Protein content of mouse hippocampus from wild-type and R6/1 Huntington's disease mice (rows 1–288 of 2885)

Whole hippocampus was taken from 8-week-old male mice, both wild-type and R6/1 transgenic mice that carry a fragment of human huntingtin with an expanded polyglutamine tract and model Huntington's disease. The animals had been housed either in standard cages or in environmentally enriched cages from 4 to 8 weeks of age, before motor symptoms appear. Proteins were extracted and digested, and peptides were quantified by label-free mass spectrometry; this page pools all genotypes and housing conditions.

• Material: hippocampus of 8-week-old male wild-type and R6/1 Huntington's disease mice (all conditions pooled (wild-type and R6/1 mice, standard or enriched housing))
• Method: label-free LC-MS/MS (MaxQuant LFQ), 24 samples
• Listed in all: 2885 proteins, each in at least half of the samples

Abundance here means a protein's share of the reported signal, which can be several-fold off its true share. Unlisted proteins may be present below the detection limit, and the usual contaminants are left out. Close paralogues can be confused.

Tubulin alpha-1A chain (Tuba1a/Tuba3a): 4%; Actin, cytoplasmic 2 (Actg1): 3.3%; Tubulin beta-4B chain (Tubb4b): 2.9%; Sodium/potassium-transporting ATPase subunit alpha-3 (Atp1a3): 2.6%; Dihydropyrimidinase-related protein 2 (Dpysl2): 1.8%; Clathrin heavy chain 1 (Cltc): 1.3%; Glyceraldehyde-3-phosphate dehydrogenase (Gapdh): 1.3%; Spectrin alpha chain, non-erythrocytic 1 (Sptan1): 1.3%; Alpha-enolase (Eno1): 1.2%; ATP synthase F(1) complex catalytic subunit beta, mitochondrial (Atp5f1b): 1.1%; ATP synthase F(1) complex subunit alpha, mitochondrial (Atp5f1a): 1.1%; Myelin basic protein (Mbp): 1.1%; Calmodulin-2 (Calm2/Calm3/Calm1): 0.97%; Fructose-bisphosphate aldolase A (Aldoa): 0.93%; Tubulin beta-2A chain (Tubb2a): 0.92%; Pyruvate kinase PKM (Pkm): 0.84%; Aconitate hydratase, mitochondrial (Aco2): 0.82%; 2',3'-cyclic-nucleotide 3'-phosphodiesterase (Cnp): 0.82%; Heat shock cognate 71 kDa protein (Hspa8): 0.82%; 14-3-3 protein zeta/delta (Ywhaz): 0.8%; Malate dehydrogenase, mitochondrial (Mdh2): 0.78%; Calcium/calmodulin-dependent protein kinase type II subunit alpha (Camk2a): 0.74%; Sodium/potassium-transporting ATPase subunit beta-1 (Atp1b1): 0.7%; Excitatory amino acid transporter 2 (Slc1a2): 0.64%; Creatine kinase B-type (Ckb): 0.64%; Spectrin beta chain, non-erythrocytic 1 (Sptbn1): 0.63%; Synapsin-1 (Syn1): 0.58%; Vesicle-fusing ATPase (Nsf): 0.55%; Dynamin-1 (Dnm1): 0.55%; ADP/ATP translocase 1 (Slc25a4): 0.54%.
Myelin proteolipid protein (Plp1): 0.53%; Triosephosphate isomerase (Tpi1): 0.52%; Heat shock protein HSP 90-alpha (Hsp90aa1): 0.52%; Syntaxin-binding protein 1 (Stxbp1): 0.48%; Synapsin-2 (Syn2): 0.47%; Gamma-enolase (Eno2): 0.47%; Microtubule-associated protein 2 (Map2): 0.47%; Malate dehydrogenase, cytoplasmic (Mdh1): 0.47%; Guanine nucleotide-binding protein G(I)/G(S)/G(T) subunit beta-1 (Gnb1): 0.46%; Cofilin-1 (Cfl1): 0.46%; Guanine nucleotide-binding protein G(o) subunit alpha (Gnao1): 0.45%; Fructose-bisphosphate aldolase C (Aldoc): 0.44%; Peptidyl-prolyl cis-trans isomerase A (Ppia): 0.43%; 14-3-3 protein gamma (Ywhag): 0.43%; Glutamine synthetase (Glul): 0.41%; Phosphoglycerate mutase 1 (Pgam1): 0.41%; Aspartate aminotransferase, mitochondrial (Got2): 0.4%; V-type proton ATPase catalytic subunit A (Atp6v1a): 0.39%; Ubiquitin carboxyl-terminal hydrolase isozyme L1 (Uchl1): 0.38%; Aspartate aminotransferase, cytoplasmic (Got1): 0.37%; Rab GDP dissociation inhibitor alpha (Gdi1): 0.37%; Brain acid soluble protein 1 (Basp1): 0.37%; Phosphoglycerate kinase 1 (Pgk1): 0.33%; Microtubule-associated protein 1A (Map1a): 0.31%; Non-selective voltage-gated ion channel VDAC1 (Vdac1): 0.31%; Phosphatidylethanolamine-binding protein 1 (Pebp1): 0.3%; Elongation factor 1-alpha 2 (Eef1a2): 0.29%; 14-3-3 protein epsilon (Ywhae): 0.27%; Glucose-6-phosphate isomerase (Gpi): 0.27%; Cytoplasmic dynein 1 heavy chain 1 (Dync1h1): 0.27%.
Tubulin alpha-4A chain (Tuba4a): 0.27%; Histone H2A type 1-F (Hist1h2af/H2aj/H2ac4/…): 0.26%; Sodium/potassium-transporting ATPase subunit alpha-1 (Atp1a1): 0.26%; Tubulin beta-5 chain (Tubb5): 0.25%; Neuronal membrane glycoprotein M6-a (Gpm6a): 0.25%; V-type proton ATPase subunit B, brain isoform (Atp6v1b2): 0.24%; Plasma membrane calcium-transporting ATPase 1 (Atp2b1): 0.24%; Crmp1 protein (Crmp1): 0.24%; Sodium/potassium-transporting ATPase subunit alpha-2 (Atp1a2): 0.24%; Protein phosphatase 3 catalytic subunit alpha (Ppp3ca): 0.23%; Microtubule-associated protein 1B (Map1b): 0.23%; 60 kDa heat shock protein, mitochondrial (Hspd1): 0.23%; Ras-related protein Rab-3A (Rab3a): 0.22%; Heat shock protein HSP 90-beta (Hsp90ab1): 0.22%; Ubiquitin-like modifier-activating enzyme 1 (Uba1): 0.22%; L-lactate dehydrogenase A chain (Ldha): 0.22%; Alpha-synuclein (Snca): 0.21%; Tubulin beta-4A chain (Tubb4a): 0.2%; L-lactate dehydrogenase B chain (Ldhb): 0.2%; AP-2 complex subunit beta (Ap2b1): 0.2%; Neural cell adhesion molecule 1 (Ncam1): 0.2%; Creatine kinase U-type, mitochondrial (Ckmt1): 0.2%; 14-3-3 protein eta (Ywhah): 0.2%; Synaptojanin-1 (Synj1): 0.2%; Solute carrier family 25 member 3 (Slc25a3): 0.2%; Cytochrome b-c1 complex subunit 1, mitochondrial (Uqcrc1): 0.2%; Tubulin beta-3 chain (Tubb3): 0.19%; 14-3-3 protein beta/alpha (Ywhab): 0.19%; ATP synthase peripheral stalk subunit d, mitochondrial (Atp5pd): 0.19%; Isocitrate dehydrogenase [NAD] subunit alpha, mitochondrial (Idh3a): 0.19%.
Glutamate dehydrogenase 1, mitochondrial (Glud1): 0.19%; Synaptotagmin-1 (Syt1): 0.19%; Electrogenic aspartate/glutamate antiporter SLC25A12, mitochondrial (Slc25a12): 0.19%; Neurochondrin (Ncdn): 0.18%; Tenascin-R (Tnr): 0.18%; Ketimine reductase mu-crystallin (Crym): 0.18%; Citrate synthase, mitochondrial (Cs): 0.18%; ADP-ribosylation factor 3 (Arf3): 0.18%; AP-2 complex subunit alpha-1 (Ap2a1): 0.17%; WD repeat-containing protein 1 (Wdr1): 0.17%; Vesicle-associated membrane protein 2 (Vamp2): 0.17%; Calcium/calmodulin-dependent protein kinase type II subunit beta (Camk2b): 0.17%; Protein kinase C gamma type (Prkcg): 0.17%; Histone H3.3C (H3-5/H3-3a): 0.17%; Guanine nucleotide-binding protein G(I)/G(S)/G(T) subunit beta-2 (Gnb2): 0.17%; Cytochrome b-c1 complex subunit 2, mitochondrial (Uqcrc2): 0.16%; Ankyrin-2 (Ank2): 0.16%; Cytochrome c oxidase subunit 5A, mitochondrial (Cox5a): 0.16%; Peroxiredoxin-2 (Prdx2): 0.16%; Hexokinase-1 (Hk1): 0.15%; Cytochrome c oxidase subunit 4 isoform 1, mitochondrial (Cox4i1): 0.15%; Septin-7 (Septin7): 0.15%; Histone H4 (H4c1): 0.14%; V-type proton ATPase 116 kDa subunit a 1 (Atp6v0a1): 0.14%; ATP synthase F(1) complex subunit gamma, mitochondrial (Atp5f1c): 0.14%; Peroxiredoxin-5, mitochondrial (Prdx5): 0.14%; Protein bassoon (Bsn): 0.14%; Dihydrolipoyl dehydrogenase, mitochondrial (Dld): 0.14%; Succinate dehydrogenase [ubiquinone] flavoprotein subunit, mitochondrial (Sdha): 0.14%; Glycogen phosphorylase, brain form (Pygb): 0.14%.
Contactin-1 (Cntn1): 0.14%; Glycerol-3-phosphate dehydrogenase, mitochondrial (Gpd2): 0.14%; Amphiphysin (Amph): 0.13%; Alpha-adducin (Add1): 0.13%; Neurofilament medium polypeptide (Nefm): 0.13%; Serine/threonine-protein phosphatase 2A 65 kDa regulatory subunit A alpha isoform (Ppp2r1a): 0.13%; Transitional endoplasmic reticulum ATPase (Vcp): 0.13%; Beta-soluble NSF attachment protein (Napb): 0.13%; Glial fibrillary acidic protein (Gfap): 0.13%; Ras-related protein Rab-6B (Rab6b): 0.13%; Glutathione S-transferase Mu 1 (Gstm1): 0.13%; Beta-synuclein (Sncb): 0.13%; AP-2 complex subunit alpha-2 (Ap2a2): 0.12%; Protein kinase C and casein kinase substrate in neurons protein 1 (Pacsin1): 0.12%; NAD-dependent protein deacetylase sirtuin-2 (Sirt2): 0.12%; 14-3-3 protein theta (Ywhaq): 0.12%; Heterogeneous nuclear ribonucleoproteins A2/B1 (Hnrnpa2b1): 0.12%; ATP synthase F(1) complex subunit delta, mitochondrial (Atp5f1d): 0.12%; Dihydropyrimidinase-related protein 3 (Dpysl3): 0.12%; Ubiquitin-ribosomal protein eS31 fusion protein (Rps27a/Ubc/Ubb): 0.12%; Transketolase (Tkt): 0.12%; Superoxide dismutase [Mn], mitochondrial (Sod2): 0.12%; Rho GDP-dissociation inhibitor 1 (Arhgdia): 0.12%; Thymosin beta-4 (Tmsb4x): 0.11%; Microtubule-associated protein tau (Mapt): 0.11%; Sodium/potassium-transporting ATPase subunit beta-2 (Atp1b2): 0.11%; Copine-6 (Cpne6): 0.11%; Lactoylglutathione lyase (Glo1): 0.11%; Elongation factor 2 (Eef2): 0.11%; Peroxiredoxin-6 (Prdx6): 0.11%.
Syntaxin-1B (Stx1b): 0.11%; DmX-like protein 2 (Dmxl2): 0.11%; ADP/ATP translocase 2 (Slc25a5): 0.11%; F-actin-capping protein subunit alpha-2 (Capza2): 0.11%; Heat shock 70 kDa protein 4 (Hspa4): 0.11%; Alpha-internexin (Ina): 0.11%; Cytochrome c oxidase subunit 6B1 (Cox6b1): 0.11%; ATP synthase peripheral stalk subunit OSCP, mitochondrial (Atp5po): 0.11%; Complexin-2 (Cplx2): 0.11%; NADH-ubiquinone oxidoreductase 75 kDa subunit, mitochondrial (Ndufs1): 0.11%; AP-2 complex subunit mu (Ap2m1): 0.11%; Mitochondrial glutamate carrier 1 (Slc25a22): 0.11%; CaM kinase-like vesicle-associated protein (Camkv): 0.11%; Actin-related protein 2/3 complex subunit 1A (Arpc1a): 0.1%; Clathrin coat assembly protein AP180 (Snap91): 0.1%; Neuroplastin (Nptn): 0.1%; Neurofascin (Nfasc): 0.1%; Heterogeneous nuclear ribonucleoprotein U (Hnrnpu): 0.1%; 4-aminobutyrate aminotransferase, mitochondrial (Abat): 0.1%; Cytochrome c oxidase subunit 6A1, mitochondrial (Cox6a1): 0.1%; Tropomyosin alpha-3 chain (Tpm3): 0.1%; Thy-1 membrane glycoprotein (Thy1): 0.1%; Synaptosomal-associated protein 25 (Snap25): 0.1%; Guanine deaminase (Gda): 0.1%; ATP-dependent 6-phosphofructokinase, muscle type (Pfkm): 0.1%; Excitatory amino acid transporter 1 (Slc1a3): 0.1%; Glutaminase kidney isoform, mitochondrial (Gls): 0.1%; Actin-related protein 3 (Actr3): 0.1%; Beta-globin (Hbb-bs): 0.099%, seen in 20 of 24; Cytochrome c, somatic (Cycs): 0.099%.
Endoplasmic reticulum chaperone BiP (Hspa5): 0.099%; Ras-related C3 botulinum toxin substrate 1 (Rac1): 0.099%; Neuron-specific calcium-binding protein hippocalcin (Hpca): 0.099%; Synaptic vesicle glycoprotein 2A (Sv2a): 0.098%; Pyruvate dehydrogenase E1 component subunit alpha, somatic form, mitochondrial (Pdha1): 0.098%; Reticulon-4 (Rtn4): 0.098%; NADH dehydrogenase [ubiquinone] flavoprotein 1, mitochondrial (Ndufv1): 0.097%; V-type proton ATPase subunit E 1 (Atp6v1e1): 0.097%; Acetyl-CoA acetyltransferase, mitochondrial (Acat1): 0.097%; Pyruvate dehydrogenase E1 component subunit beta, mitochondrial (Pdhb): 0.096%; Histone H2B type 1-H (H2bc9/H2bc12/H2bc4/…): 0.095%; Dihydropyrimidinase-related protein 5 (Dpysl5): 0.095%; Actin-related protein 2/3 complex subunit 2 (Arpc2): 0.095%; V-type proton ATPase subunit d 1 (Atp6v0d1): 0.094%; Peptidyl-prolyl cis-trans isomerase FKBP1A (Fkbp1a): 0.092%; Dihydrolipoyllysine-residue acetyltransferase component of pyruvate dehydrogenase complex, mitochondrial (Dlat): 0.092%; Stress-70 protein, mitochondrial (Hspa9): 0.091%; Heat shock 70 kDa protein 12A (Hspa12a): 0.091%; Microtubule-associated protein 6 (Map6): 0.091%; Carbonic anhydrase 2 (Ca2): 0.091%; Drebrin (Dbn1): 0.091%; Tubulin polymerization-promoting protein (Tppp): 0.091%; Endophilin-A1 (Sh3gl2): 0.09%; Tubulin alpha-1B chain (Tuba1b): 0.09%, seen in 14 of 24; Protein disulfide-isomerase A3 (Pdia3): 0.09%; Coronin-1A (Coro1a): 0.089%; Succinyl-CoA:3-ketoacid coenzyme A transferase 1, mitochondrial (Oxct1): 0.089%; Elongation factor Tu, mitochondrial (Tufm): 0.088%; NADH dehydrogenase [ubiquinone] 1 alpha subcomplex subunit 10, mitochondrial (Ndufa10): 0.087%; Sarcoplasmic/endoplasmic reticulum calcium ATPase 2 (Atp2a2): 0.085%.
Dynamin-1-like protein (Dnm1l): 0.085%; 2-oxoglutarate dehydrogenase complex component E1 (Ogdh): 0.085%; Peroxiredoxin-1 (Prdx1): 0.085%; ATP synthase peripheral stalk subunit b, mitochondrial (Atp5pb): 0.085%; Non-selective voltage-gated ion channel VDAC2 (Vdac2): 0.085%; Adenylyl cyclase-associated protein 1 (Cap1): 0.085%; Puromycin-sensitive aminopeptidase (Npepps): 0.084%; Band 4.1-like protein 3 (Epb41l3): 0.084%; Septin (Gm49601): 0.083%; Succinate--CoA ligase [ADP-forming] subunit beta, mitochondrial (Sucla2): 0.083%; Synaptophysin (Syp): 0.083%; Isocitrate dehydrogenase (Idh3b): 0.083%; Heterogeneous nuclear ribonucleoprotein A3 (Hnrnpa3): 0.083%; Calcineurin subunit B type 1 (Ppp3r1): 0.082%; Alpha actinin 1a (Actn1): 0.081%; Cytochrome c1, heme protein, mitochondrial (Cyc1): 0.081%; Dynein light chain 2, cytoplasmic (Dynll2): 0.081%; Brevican core protein (Bcan): 0.081%; Calcium-dependent secretion activator 1 (Cadps): 0.08%; Dihydropyrimidinase-related protein 4 (Dpysl4): 0.08%; Mitogen-activated protein kinase 1 (Mapk1): 0.08%; Protein NDRG2 (Ndrg2): 0.08%; Neurofilament light polypeptide (Nefl): 0.079%; Myc box-dependent-interacting protein 1 (Bin1): 0.079%; Fascin (Fscn1): 0.076%; Heterogeneous nuclear ribonucleoprotein K (Hnrnpk): 0.076%; Plasma membrane calcium-transporting ATPase 2 (Atp2b2): 0.076%; ATP synthase peripheral stalk subunit F6, mitochondrial (Atp5pf): 0.076%; Oxidation resistance protein 1 (Oxr1): 0.076%; Acyl-CoA-binding protein (Dbi): 0.075%.
Visinin-like protein 1 (Vsnl1): 0.075%; Septin-11 (Septin11): 0.075%; Hemoglobin subunit beta-2 (Hbb-b2): 0.074%, seen in 21 of 24; Succinate-semialdehyde dehydrogenase, mitochondrial (Aldh5a1): 0.074%; Fatty acid synthase (Fasn): 0.074%; Plectin (Plec): 0.073%; Solute carrier family 12 member 5 (Slc12a5): 0.073%; Serine/threonine-protein phosphatase 2A catalytic subunit beta isoform (Ppp2cb): 0.073%; Calreticulin (Calr): 0.073%; ATPase inhibitor, mitochondrial (Atp5if1): 0.072%; Dual specificity mitogen-activated protein kinase kinase 1 (Map2k1): 0.072%; Amino acid transporter heavy chain SLC3A2 (Slc3a2): 0.071%; Cullin-associated NEDD8-dissociated protein 1 (Cand1): 0.07%; Glutamate receptor 2 (Gria2): 0.07%; 10 kDa heat shock protein, mitochondrial (Hspe1): 0.07%; Guanine nucleotide-binding protein G(i) subunit alpha-2 (Gnai2): 0.07%; Cell division control protein 42 homolog (CDC42): 0.069%; Nucleoside diphosphate kinase B (Nme2): 0.069%; Isocitrate dehydrogenase [NAD] subunit gamma 1, mitochondrial (Idh3g): 0.069%; Dipeptidyl aminopeptidase-like protein 6 (Dpp6): 0.068%; Myosin-10 (Myh10): 0.067%; Cytochrome b-c1 complex subunit Rieske, mitochondrial (Uqcrfs1): 0.067%; Catenin beta-1 (Ctnnb1): 0.067%; Neuromodulin (Gap43): 0.067%; Heat shock protein 105 kDa (Hsph1): 0.066%; 1-phosphatidylinositol 4,5-bisphosphate phosphodiesterase beta-1 (Plcb1): 0.066%; S-adenosylhomocysteine hydrolase-like protein 1 (Ahcyl1): 0.066%; Serine/threonine-protein phosphatase PP1-beta catalytic subunit (Ppp1cb): 0.066%; MICOS complex subunit Mic60 (Immt): 0.066%; Elongation factor 1-alpha 1 (Eef1a1): 0.066%.
Vesicular glutamate transporter 1 (Slc17a7): 0.065%; SRC kinase signaling inhibitor 1 (Srcin1): 0.065%; Sideroflexin-3 (Sfxn3): 0.064%; Ubiquitin thioesterase OTUB1 (Otub1): 0.064%; Beta-adducin (Add2): 0.064%; Reticulon-1 (Rtn1): 0.064%; Actin, alpha cardiac muscle 1 (Actc1/Acta1): 0.064%; Glutamine amidotransferase-like class 1 domain-containing protein 3, mitochondrial (Gatd3): 0.063%; Neurocan core protein (Ncan): 0.063%; Ras-related protein Rab-2A (Rab2a): 0.063%; Unconventional myosin-Va (Myo5a): 0.063%; Rab GDP dissociation inhibitor beta (Gdi2): 0.063%; V-type proton ATPase subunit H (Atp6v1h): 0.063%; Intercellular adhesion molecule 5 (Icam5): 0.063%; T-complex protein 1 subunit alpha (Tcp1): 0.062%; AP2-associated protein kinase 1 (Aak1): 0.061%; Histone H1.4 (H1-4): 0.061%; Clathrin light chain B (Cltb): 0.06%.

Cytoskeletal proteins (tubulins, actin, spectrins), the neuronal sodium pump subunit Atp1a3, glycolytic and mitochondrial energy enzymes, and synaptic proteins such as synapsins, dynamin-1 and CaMKII alpha dominate the top, as expected for neural tissue. Myelin proteins (Mbp, Cnp, Plp1) and the astrocytic glutamate transporter Slc1a2 and glutamine synthetase reflect glial content.